== Visceral versus subcutaneous adipose tissue lipids in human colorectal cancer patients ==

Both visceral and subcutaneous fat were dissected from the same patients with colorectal cancer at surgery. Their lipids were profiled by reversed-phase liquid chromatography with quadrupole time-of-flight mass spectrometry in positive ion mode. Because each patient contributes both depots, the comparison is between fat depots within individuals and is not a comparison of disease with health.

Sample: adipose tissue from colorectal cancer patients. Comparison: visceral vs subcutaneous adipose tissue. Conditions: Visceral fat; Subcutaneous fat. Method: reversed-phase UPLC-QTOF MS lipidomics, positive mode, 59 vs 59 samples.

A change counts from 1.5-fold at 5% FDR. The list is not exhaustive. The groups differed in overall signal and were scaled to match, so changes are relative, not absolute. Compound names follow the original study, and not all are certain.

Of 155 compounds compared, 5 were higher and 4 lower in “Visceral fat” than in “Subcutaneous fat”.

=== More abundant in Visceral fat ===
LacCer 18:1;O2/16:0: 3.1×, 58/59 agree; LPE 18:0: 2.3×, 53/59 agree; PC 38:6: 1.7×, 50/59 agree; LPC 18:0: 1.7×, 46/59 agree; DG 36:3: 1.6×, 48/59 agree.

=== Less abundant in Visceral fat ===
PE O-38:5: 1.9×, 53/59 agree; PC P-36:4 or PC O-36:5: 1.9×, 53/59 agree; PC P-36:3: 1.7×, 55/59 agree; SM 18:1;O2/16:1: 1.7×, 56/59 agree.

Lactosylceramide, a glycosphingolipid linked to inflammatory signalling, and the lysophospholipids LPE 18:0 and LPC 18:0 are higher in visceral fat. Several ether-linked phospholipids (including plasmalogens) and one sphingomyelin are lower. These membrane lipids are minor compared with stored triacylglycerols, and some of the differences may reflect depot differences in stromal, immune or vascular cell content rather than in adipocytes themselves.